## Proteome of wild-type human H9-derived induced neurons at day 12 [1-292 of 5858]

Human H9 embryonic stem cells were turned into neurons by induced expression of the transcription factor NGN2 and harvested after twelve days, while still young and extending projections. Whole-cell lysates were measured by multiplexed isobaric-tag proteomics.

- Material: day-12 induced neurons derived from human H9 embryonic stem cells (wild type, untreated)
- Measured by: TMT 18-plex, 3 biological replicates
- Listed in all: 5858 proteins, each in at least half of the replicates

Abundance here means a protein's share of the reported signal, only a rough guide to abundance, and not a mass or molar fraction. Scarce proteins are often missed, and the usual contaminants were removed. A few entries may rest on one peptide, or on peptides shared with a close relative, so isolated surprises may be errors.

Stathmin (STMN1): 0.87%; Heat shock cognate 71 kDa protein (HSPA8): 0.65%; Lupus La protein (SSB): 0.49%; Adenylyl cyclase-associated protein 1 (CAP1): 0.41%; Peptidyl-prolyl cis-trans isomerase A (PPIA): 0.39%; 14-3-3 protein zeta/delta (YWHAZ): 0.36%; Insulin-like growth factor 2 mRNA-binding protein 1 (IGF2BP1): 0.32%; Glyceraldehyde-3-phosphate dehydrogenase (GAPDH): 0.32%.
Nucleosome assembly protein 1-like 4 (NAP1L4): 0.31%; Alpha-actinin-4 (ACTN4): 0.3%; Neuronal migration protein doublecortin (DCX): 0.29%; Heterogeneous nuclear ribonucleoprotein H2 (HNRNPH2): 0.28%; RNA-binding protein 4 (RBM4): 0.27%; Septin-7 (SEPTIN7): 0.27%; Enhancer of rudimentary homolog (ERH): 0.26%; Lamin-B1 (LMNB1): 0.26%.
Phosphoglycerate kinase 1 (PGK1): 0.25%; Cofilin-1 (CFL1): 0.24%; Endophilin-A2 (SH3GL1): 0.24%; Heterogeneous nuclear ribonucleoprotein U (HNRNPU): 0.24%; Spliceosome RNA helicase DDX39B (DDX39B): 0.23%; Calreticulin (CALR): 0.23%; T-complex protein 1 subunit beta (CCT2): 0.23%; Small ribosomal subunit protein eS6 (RPS6): 0.22%.
Alpha-enolase (ENO1): 0.22%; Tripeptidyl-peptidase 2 (TPP2): 0.22%; Tubulin alpha-1A chain (TUBA1A): 0.21%; Ubiquitin carboxyl-terminal hydrolase 7 (USP7): 0.2%; Small ribosomal subunit protein uS5 (RPS2): 0.2%; Phosphoglycerate mutase 1 (PGAM1): 0.19%; Profilin-1 (PFN1): 0.19%; Microtubule-associated protein 1B (MAP1B): 0.19%.
Peptidyl-prolyl cis-trans isomerase B (PPIB): 0.18%; Aconitate hydratase, mitochondrial (ACO2): 0.17%; Elongation factor 1-alpha 2 (EEF1A2): 0.17%; Peroxiredoxin-2 (PRDX2): 0.17%; Small ubiquitin-related modifier 3 (SUMO3): 0.17%; Caprin-1 (CAPRIN1): 0.17%; D-dopachrome decarboxylase (DDT): 0.17%; Heat shock protein HSP 90-alpha (HSP90AA1): 0.17%.
Splicing factor, proline- and glutamine-rich (SFPQ): 0.17%; Stress-70 protein, mitochondrial (HSPA9): 0.17%; Nucleophosmin (NPM1): 0.17%; Interleukin enhancer-binding factor 3 (ILF3): 0.16%; Non-selective voltage-gated ion channel VDAC2 (VDAC2): 0.16%; Triosephosphate isomerase (TPI1): 0.16%; Protein transport protein Sec23A (SEC23A): 0.15%; Heat shock 70 kDa protein 4 (HSPA4): 0.15%.
Small ribosomal subunit protein uS7m (MRPS7): 0.15%; Myosin-10 (MYH10): 0.15%; Long-chain-fatty-acid--CoA ligase 4 (ACSL4): 0.15%; Y-box-binding protein 3 (YBX3): 0.14%; Pinin (PNN): 0.14%; ATP synthase F(1) complex subunit beta, mitochondrial (ATP5F1B): 0.14%; Transmembrane emp24 domain-containing protein 2 (TMED2): 0.14%; Polyadenylate-binding protein 1 (PABPC1): 0.14%.
Eukaryotic initiation factor 4A-II (EIF4A2): 0.14%; Peroxiredoxin-4 (PRDX4): 0.14%; Dolichyl-diphosphooligosaccharide--protein glycosyltransferase subunit 2 (RPN2): 0.14%; Alanine--tRNA ligase, cytoplasmic (AARS1): 0.14%; Neurofilament light polypeptide (NEFL): 0.14%; Cold shock domain-containing protein E1 (CSDE1): 0.14%; Thioredoxin-dependent peroxide reductase, mitochondrial (PRDX3): 0.13%; Pyruvate kinase PKM (PKM): 0.13%.
Proteasome subunit alpha type-6 (PSMA6): 0.13%; Aldo-keto reductase family 1 member A1 (AKR1A1): 0.13%; D-3-phosphoglycerate dehydrogenase (PHGDH): 0.13%; Protein disulfide-isomerase A3 (PDIA3): 0.13%; Saccharopine dehydrogenase-like oxidoreductase (SCCPDH): 0.13%; RNA-binding protein 25 (RBM25): 0.13%; T-complex protein 1 subunit theta (CCT8): 0.13%; Hsc70-interacting protein (ST13): 0.13%.
RNA-binding protein 8A (RBM8A): 0.12%; RNA-binding motif protein, X chromosome (RBMX): 0.12%; Peroxiredoxin-like 2A (PRXL2A): 0.12%; Heterogeneous nuclear ribonucleoprotein A/B (HNRNPAB): 0.12%; Heterogeneous nuclear ribonucleoproteins C1/C2 (HNRNPC): 0.12%; Histone H3.1 (H3C1): 0.12%; SWI/SNF complex subunit SMARCC1 (SMARCC1): 0.12%; Alpha-internexin (INA): 0.12%.
Transgelin-3 (TAGLN3): 0.12%; T-complex protein 1 subunit eta (CCT7): 0.12%; Proteasome subunit beta type-7 (PSMB7): 0.12%; Isocitrate dehydrogenase [NADP] cytoplasmic (IDH1): 0.12%; Glycine--tRNA ligase (GARS1): 0.12%; SWI/SNF-related matrix-associated actin-dependent regulator of chromatin subfamily A member 1 (SMARCA1): 0.12%; Calponin-3 (CNN3): 0.12%; Caskin-2 (CASKIN2): 0.12%.
Histone-arginine methyltransferase CARM1 (CARM1): 0.12%; A8MXP9_HUMAN Matrin-3 (MATR3): 0.11%; Coactosin-like protein (COTL1): 0.11%; X-ray repair cross-complementing protein 6 (XRCC6): 0.11%; Nucleolar transcription factor 1 (UBTF): 0.11%; Nestin (NES): 0.11%; Elongation factor 1-gamma (EEF1G): 0.11%; Nucleolin (NCL): 0.11%.
Cullin-associated NEDD8-dissociated protein 1 (CAND1): 0.11%; 3-hydroxyisobutyryl-CoA hydrolase, mitochondrial (HIBCH): 0.11%; Acetyl-CoA acetyltransferase, mitochondrial (ACAT1): 0.11%; ELAV-like protein 1 (ELAVL1): 0.11%; Kinesin heavy chain isoform 5C (KIF5C): 0.11%; Eukaryotic translation initiation factor 4 gamma 2 (EIF4G2): 0.11%; Far upstream element-binding protein 2 (KHSRP): 0.11%; Very-long-chain enoyl-CoA reductase (TECR): 0.11%.
Fascin (FSCN1): 0.11%; PC4 and SFRS1-interacting protein (PSIP1): 0.11%; Eukaryotic translation initiation factor 3 subunit B (EIF3B): 0.11%; Clathrin heavy chain 1 (CLTC): 0.11%; FACT complex subunit SSRP1 (SSRP1): 0.1%; Cytoplasmic dynein 1 light intermediate chain 1 (DYNC1LI1): 0.1%; T-complex protein 1 subunit alpha (TCP1): 0.1%; Heterogeneous nuclear ribonucleoprotein H (HNRNPH1): 0.1%.
Serine/arginine-rich splicing factor 5 (SRSF5): 0.1%; Non-POU domain-containing octamer-binding protein (NONO): 0.1%; NAD(P) transhydrogenase, mitochondrial (NNT): 0.1%; Protein SON (SON): 0.1%; X-ray repair cross-complementing protein 5 (XRCC5): 0.1%; Myosin light polypeptide 6 (MYL6): 0.099%; Vinculin (VCL): 0.099%; 14-3-3 protein gamma (YWHAG): 0.099%.
Sister chromatid cohesion protein PDS5 homolog B (PDS5B): 0.099%; Alpha-actinin-1 (ACTN1): 0.098%; Nucleoprotein TPR (TPR): 0.098%; Splicing factor 3B subunit 3 (SF3B3): 0.098%; Exportin-1 (XPO1): 0.097%; Dihydropyrimidinase-related protein 3 (DPYSL3): 0.097%; Histone H2AX (H2AX): 0.097%; Cytoplasmic dynein 1 heavy chain 1 (DYNC1H1): 0.096%.
Dihydropyrimidinase-related protein 2 (DPYSL2): 0.096%; Eukaryotic translation initiation factor 4 gamma 1 (EIF4G1): 0.096%; Heterogeneous nuclear ribonucleoprotein K (HNRNPK): 0.095%; UDP-glucose:glycoprotein glucosyltransferase 1 (UGGT1): 0.095%; Alpha-aminoadipic semialdehyde dehydrogenase (ALDH7A1): 0.095%; Ras-related protein Rab-1A (RAB1A): 0.094%; GTP:AMP phosphotransferase AK3, mitochondrial (AK3): 0.094%; Platelet-activating factor acetylhydrolase IB subunit alpha1 (PAFAH1B3): 0.094%.
Phenylalanine--tRNA ligase beta subunit (FARSB): 0.093%; Myelin expression factor 2 (MYEF2): 0.093%; La-related protein 1 (LARP1): 0.093%; Endoplasmic reticulum chaperone BiP (HSPA5): 0.093%; Tubulin beta-1 chain (TUBB1): 0.093%; Cytochrome c oxidase subunit 5A, mitochondrial (COX5A): 0.093%; Acidic leucine-rich nuclear phosphoprotein 32 family member E (ANP32E): 0.092%; Double-stranded RNA-specific adenosine deaminase (ADAR): 0.092%.
Actin-related protein 3 (ACTR3): 0.092%; Tropomyosin alpha-3 chain (TPM3): 0.092%; Ankyrin-2 (ANK2): 0.092%; Cleavage and polyadenylation specificity factor subunit 6 (CPSF6): 0.091%; Stromal cell-derived factor 2-like protein 1 (SDF2L1): 0.091%; Hypoxia up-regulated protein 1 (HYOU1): 0.091%; SUMO-activating enzyme subunit 2 (UBA2): 0.091%; Tenascin (TNC): 0.09%.
Polyadenylate-binding protein 4 (PABPC4): 0.09%; Prosaposin (PSAP): 0.09%; U5 small nuclear ribonucleoprotein 200 kDa helicase (SNRNP200): 0.09%; Alpha-adducin (ADD1): 0.09%; Large ribosomal subunit protein uL2 (RPL8): 0.09%; Large ribosomal subunit protein eL32 (RPL32): 0.09%; Serine/threonine-protein phosphatase 2A 65 kDa regulatory subunit A alpha isoform (PPP2R1A): 0.089%; Reticulon-4 (RTN4): 0.089%.
Dihydropyrimidinase-related protein 1 (CRMP1): 0.089%; cAMP-dependent protein kinase type II-alpha regulatory subunit (PRKAR2A): 0.089%; Polypyrimidine tract-binding protein 1 (PTBP1): 0.089%; Glycogen phosphorylase, brain form (PYGB): 0.088%; Large ribosomal subunit protein uL4 (RPL4): 0.088%; Parkinson disease protein 7 (PARK7): 0.088%; Host cell factor 1 (HCFC1): 0.088%; Probable ATP-dependent RNA helicase DDX5 (DDX5): 0.087%.
Heterogeneous nuclear ribonucleoprotein A0 (HNRNPA0): 0.087%; 26S proteasome regulatory subunit 8 (PSMC5): 0.087%; Selenide, water dikinase 1 (SEPHS1): 0.087%; Serine/threonine-protein phosphatase 5 (PPP5C): 0.086%; RNA-binding protein 12 (RBM12): 0.086%; Microtubule-associated protein 4 (MAP4): 0.086%; 3'(2'),5'-bisphosphate nucleotidase 1 (BPNT1): 0.086%; Leukotriene A-4 hydrolase (LTA4H): 0.085%.
Transaldolase (TALDO1): 0.085%; Cytoskeleton-associated protein 5 (CKAP5): 0.085%; ATP-dependent RNA helicase A (DHX9): 0.085%; Large ribosomal subunit protein eL27 (RPL27): 0.085%; Protein 4.1 (EPB41): 0.084%; Endoplasmin (HSP90B1): 0.083%; MICOS complex subunit MIC60 (IMMT): 0.083%; Small ribosomal subunit protein eS4, X isoform (RPS4X): 0.083%.
Heat shock protein 75 kDa, mitochondrial (TRAP1): 0.083%; Afadin (AFDN): 0.083%; ATP-citrate synthase (ACLY): 0.082%; DNA-dependent protein kinase catalytic subunit (PRKDC): 0.082%; Arginine--tRNA ligase, cytoplasmic (RARS1): 0.082%; Eukaryotic translation initiation factor 3 subunit A (EIF3A): 0.082%; Isoleucine--tRNA ligase, mitochondrial (IARS2): 0.082%; Fumarate hydratase, mitochondrial (FH): 0.082%.
Nuclear ubiquitous casein and cyclin-dependent kinase substrate 1 (NUCKS1): 0.081%; Fructose-bisphosphate aldolase A (ALDOA): 0.081%; Histone H4 (H4C1): 0.081%; Dynactin subunit 2 (DCTN2): 0.081%; Neural cell adhesion molecule L1 (L1CAM): 0.081%; Bifunctional phosphoribosylaminoimidazole carboxylase/phosphoribosylaminoimidazole succinocarboxamide synthetase (PAICS): 0.081%; Serine/arginine repetitive matrix protein 2 (SRRM2): 0.081%; Citrate synthase, mitochondrial (CS): 0.081%.
Large ribosomal subunit protein P2 (RPLP2): 0.081%; Heat shock protein HSP 90-beta (HSP90AB1): 0.081%; RuvB-like 2 (RUVBL2): 0.081%; Exosome complex component 10 (EXOSC10): 0.081%; Heterogeneous nuclear ribonucleoprotein R (HNRNPR): 0.08%; Structural maintenance of chromosomes protein 1A (SMC1A): 0.08%; Rab GDP dissociation inhibitor beta (GDI2): 0.08%; Neutral alpha-glucosidase AB (GANAB): 0.08%.
Spectrin alpha chain, non-erythrocytic 1 (SPTAN1): 0.079%; Nucleobindin-1 (NUCB1): 0.078%; 60 kDa heat shock protein, mitochondrial (HSPD1): 0.078%; Fatty acid synthase (FASN): 0.078%; Sorting nexin-1 (SNX1): 0.077%; Cytosolic non-specific dipeptidase (CNDP2): 0.077%; Ras-related protein Rab-6A (RAB6A): 0.077%; mRNA export factor RAE1 (RAE1): 0.077%.
Integrin beta-1 (ITGB1): 0.077%; Heterogeneous nuclear ribonucleoprotein U-like protein 2 (HNRNPUL2): 0.077%; Kinectin (KTN1): 0.076%; Transcription elongation regulator 1 (TCERG1): 0.076%; Proteasome subunit alpha type-2 (PSMA2): 0.076%; Mitochondrial inner membrane m-AAA protease component AFG3L2 (AFG3L2): 0.076%; GTP-binding nuclear protein Ran (RAN): 0.075%; 26S proteasome non-ATPase regulatory subunit 12 (PSMD12): 0.075%.
Jupiter microtubule associated homolog 1 (JPT1): 0.075%; Ran GTPase-activating protein 1 (RANGAP1): 0.074%; Ezrin (EZR): 0.073%; Adapter SH3BGRL (SH3BGRL): 0.073%; Mitochondrial carrier homolog 2 (MTCH2): 0.073%; Chromobox protein homolog 1 (CBX1): 0.073%; Coatomer subunit beta (COPB1): 0.073%; CCAAT/enhancer-binding protein zeta (CEBPZ): 0.072%.
Isocitrate dehydrogenase [NADP], mitochondrial (IDH2): 0.072%; Acid ceramidase (ASAH1): 0.071%; Obg-like ATPase 1 (OLA1): 0.071%; Elongation factor 2 (EEF2): 0.071%; Filamin-B (FLNB): 0.071%; 14-3-3 protein epsilon (YWHAE): 0.071%; Actin-related protein 2 (ACTR2): 0.07%; Signal recognition particle 14 kDa protein (SRP14): 0.07%.
Kinesin heavy chain isoform 5A (KIF5A): 0.07%; Ubiquitin-like modifier-activating enzyme 1 (UBA1): 0.07%; Rab GDP dissociation inhibitor alpha (GDI1): 0.069%; 10 kDa heat shock protein, mitochondrial (HSPE1): 0.069%; Histone-binding protein RBBP7 (RBBP7): 0.069%; ELAV-like protein 4 (ELAVL4): 0.068%; Ras-related protein Rab-7a (RAB7A): 0.068%; U4/U6 small nuclear ribonucleoprotein Prp31 (PRPF31): 0.068%.
Nuclear mitotic apparatus protein 1 (NUMA1): 0.068%; Glucosamine-6-phosphate deaminase 1 (GNPDA1): 0.068%; Neurofilament medium polypeptide (NEFM): 0.068%; Metastasis-associated protein MTA1 (MTA1): 0.068%; Kinesin-1 heavy chain (KIF5B): 0.068%; Cold-inducible RNA-binding protein (CIRBP): 0.068%; Exportin-2 (CSE1L): 0.067%; General transcription factor 3C polypeptide 4 (GTF3C4): 0.067%.
Dynamin-2 (DNM2): 0.067%; General transcription factor II-I (GTF2I): 0.067%; Protein DEK (DEK): 0.067%; Ankycorbin (RAI14): 0.067%; Tubulin beta-3 chain (TUBB3): 0.067%; Xaa-Pro aminopeptidase 1 (XPNPEP1): 0.067%; Leucine-rich repeat-containing protein 57 (LRRC57): 0.066%; UV excision repair protein RAD23 homolog A (RAD23A): 0.066%.
Spermatid perinuclear RNA-binding protein (STRBP): 0.066%; Eukaryotic translation initiation factor 3 subunit F (EIF3F): 0.066%; Proteasome subunit alpha type-1 (PSMA1): 0.066%; Centrosomal protein of 170 kDa (CEP170): 0.066%; Calnexin (CANX): 0.065%; Small ribosomal subunit protein uS3 (RPS3): 0.065%; Serine/threonine-protein kinase PAK 2 (PAK2): 0.065%; Heterogeneous nuclear ribonucleoprotein M (HNRNPM): 0.065%.
Protein disulfide-isomerase A4 (PDIA4): 0.065%; DNA mismatch repair protein Msh2 (MSH2): 0.065%; S-phase kinase-associated protein 1 (SKP1): 0.065%; Sarcoplasmic/endoplasmic reticulum calcium ATPase 2 (ATP2A2): 0.065%; NADH-ubiquinone oxidoreductase 75 kDa subunit, mitochondrial (NDUFS1): 0.065%; Nuclear migration protein nudC (NUDC): 0.065%; Beta-soluble NSF attachment protein (NAPB): 0.065%; Microtubule-associated protein RP/EB family member 1 (MAPRE1): 0.065%.
Perilipin-3 (PLIN3): 0.064%; Treacle protein (TCOF1): 0.064%; Endothelial differentiation-related factor 1 (EDF1): 0.064%; Splicing factor 3A subunit 1 (SF3A1): 0.064%; Transitional endoplasmic reticulum ATPase (VCP): 0.064%; RNA-binding protein 39 (RBM39): 0.064%; Glucose-6-phosphate 1-dehydrogenase (G6PD): 0.064%; Poly [ADP-ribose] polymerase 1 (PARP1): 0.064%.
Glyoxalase domain-containing protein 4 (GLOD4): 0.063%; Gamma-glutamyl hydrolase (GGH): 0.063%; Brain acid soluble protein 1 (BASP1): 0.063%; Prelamin-A/C (LMNA): 0.063%.

Stathmin, doublecortin, MAP1B and tubulin alpha-1A are near the top, as expected for young neurons growing axons and dendrites. IGF2BP1, an oncofetal RNA-binding protein, is also prominent, consistent with cells only recently converted from stem cells.